# SXP/RAL-2 family protein Ani s 5-like cation-binding domain-containing protein (srlf-1) in Caenorhabditis elegans

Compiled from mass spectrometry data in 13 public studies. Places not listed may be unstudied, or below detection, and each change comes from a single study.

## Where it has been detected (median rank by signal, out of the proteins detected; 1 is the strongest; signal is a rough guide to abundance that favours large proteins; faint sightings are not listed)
- whole worm — no. 67 of 1400 (1 study)
- whole organism — no. 130 of 5100 (3 studies, 9 to 1300)
- whole body — no. 77 of 1200 (5 studies, 28 to 1700)
- embryo — no. 140 of 1900 (1 study)
- L4 larva — no. 190 of 1700 (1 study)
- young adult — no. 710 of 1100 (1 study)

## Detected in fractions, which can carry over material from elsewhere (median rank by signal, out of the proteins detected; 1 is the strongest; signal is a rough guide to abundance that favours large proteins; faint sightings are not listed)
- whole animal, polysomes — no. 450 of 2900 (1 study)

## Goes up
- day 6 vs day 0, wild type [insoluble protein aggregates from Caenorhabditis elegans]: 2.4x (n=3)